PA4874 – Phosphate starvation-inducible protein, Pseudomonas aeruginosa

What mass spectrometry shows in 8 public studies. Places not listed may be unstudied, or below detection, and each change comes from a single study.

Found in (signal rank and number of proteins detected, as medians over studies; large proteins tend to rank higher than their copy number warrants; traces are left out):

• cultured cells (Pseudomonas aeruginosa with Pseudomonas phage phiKZ); rank 400 of 3300 (1 study)
• cultured cells (Pseudomonas aeruginosa with Pseudomonas phage WCHPA-P1); rank 850 of 3400 (1 study)
• cultured cells; rank 950 of 3100 (6 studies, 320 to 1500)

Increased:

• Pseudomonas aeruginosa clinical isolate LESB58 grown in cation-adjusted Mueller-Hinton broth | hydrogen peroxide (2 h) vs untreated 2 h control | 3x (n=4)
• Pseudomonas aeruginosa clinical isolate LESB58 grown in cation-adjusted Mueller-Hinton broth | carbenicillin (4 h) vs untreated 4 h control | 6.3x (n=4)

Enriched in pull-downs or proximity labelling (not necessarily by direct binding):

• pull-downs from Pseudomonas aeruginosa PAO1 lysate with immobilized DXPS-ABP 1 adducts | DXPS-ABP 1 adduct pull-down vs biotin control | 2.5x (n=3, technical repeats)